N-acylglucosamine 2-epimerase (renbp) in Danio rerio

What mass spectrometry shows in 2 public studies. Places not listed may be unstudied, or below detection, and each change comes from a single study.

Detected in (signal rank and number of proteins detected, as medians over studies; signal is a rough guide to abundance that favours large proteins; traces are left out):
  sperm; rank 3100 of 4700 (1 study)
  PAC2 cells; rank 3700 of 6400 (1 study)

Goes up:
  day 14 (stationary phase) vs day 8 (exponential phase), in zebrafish PAC2 embryonic cell line cultured cells: 1.5× (n=4)